# Lrit1 – Leucine-rich repeat, immunoglobulin-like domain and transmembrane domain-containing protein 1, Mus musculus

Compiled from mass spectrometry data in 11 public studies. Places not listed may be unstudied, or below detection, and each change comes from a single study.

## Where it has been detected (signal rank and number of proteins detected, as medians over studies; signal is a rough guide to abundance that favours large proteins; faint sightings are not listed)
- retina — #2000 of 4600 (8 studies, middle half 1900 to 2400)
- neural retina — #2800 of 6200 (2 studies, 2500 to 3200)

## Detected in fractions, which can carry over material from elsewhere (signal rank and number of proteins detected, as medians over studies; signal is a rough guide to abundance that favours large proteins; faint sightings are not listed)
- retina, membranes — #1000 of 4200 (1 study)